## Hex2Cer 40:1;O2

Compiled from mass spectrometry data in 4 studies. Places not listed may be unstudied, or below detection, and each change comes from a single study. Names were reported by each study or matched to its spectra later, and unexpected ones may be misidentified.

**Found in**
A375 cells (Homo sapiens): 1 study
MIA PaCa-2 cells (Homo sapiens): 1 study
RCC4 cells (Homo sapiens): 1 study
mPDAC1 cells (Mus musculus): 1 study
pancreatic cancer cells (Mus musculus): 1 study

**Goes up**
human A375 melanoma cells; vemurafenib-resistant vs parental: 6.4-fold (n=4)

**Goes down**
human A375 melanoma cells; ranolazine vs no ranolazine, in vemurafenib-resistant cells: 22-fold (n=4)
mouse pancreatic ductal adenocarcinoma mPDAC1 cells cultured in tumor interstitial fluid medium (TIFM); alpha-eleostearic acid (50 uM, 24 h) vs vehicle, in TIFM: 1.8-fold (n=3)